Title: COX1, Cytochrome c oxidase subunit 1, Sus scrofa

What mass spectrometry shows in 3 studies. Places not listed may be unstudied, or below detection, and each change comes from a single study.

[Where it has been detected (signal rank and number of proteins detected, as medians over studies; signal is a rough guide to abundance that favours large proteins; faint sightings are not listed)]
heart left ventricle | no. 330 of 1300 (1 study)
oocytes | no. 560 of 1700 (1 study)
pituitary gland | no. 2400 of 6400 (1 study)